**Chlamydomonas reinhardtii Geranylgeranyl diphosphate reductase, chloroplastic (CHLRE_01g050950v5)**

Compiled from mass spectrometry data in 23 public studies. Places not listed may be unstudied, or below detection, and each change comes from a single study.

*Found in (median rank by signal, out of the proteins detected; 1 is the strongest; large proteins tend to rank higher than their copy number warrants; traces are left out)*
cultured cells — no. 150 of 2600 (19 studies, middle half 80 to 220)

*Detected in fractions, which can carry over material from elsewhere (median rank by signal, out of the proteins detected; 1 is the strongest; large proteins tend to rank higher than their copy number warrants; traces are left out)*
thylakoids, BN-PAGE gel region — no. 9 of 820 (1 study)
cultured cells, thylakoids — no. 45 of 2200 (1 study)
cultured cells, thylakoid membranes — no. 35 of 1300 (1 study)
cultured cells, membranes — no. 82 of 1800 (1 study)

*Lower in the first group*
very low CO2 (24 h) vs high CO2, in wild type — Chlamydomonas reinhardtii CC-4349 cells grown photoautotrophically — 3.3-fold (n=6)
very low CO2 (24 h) vs high CO2, in CP12 deletion mutant — Chlamydomonas reinhardtii CC-4349 cells grown photoautotrophically — 2.5-fold (n=6)

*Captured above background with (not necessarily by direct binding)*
VIPP1-TurboID pull-down vs mCherry-TurboID, ambient conditions, with added biotin — streptavidin pull-downs of biotinylated proteins from Chlamydomonas reinhardtii UVM4 cells — 2.5-fold (n=3)
VIPP2-TurboID pull-down vs mCherry-TurboID, ambient conditions, with added biotin — streptavidin pull-downs of biotinylated proteins from Chlamydomonas reinhardtii UVM4 cells — 2-fold (n=3)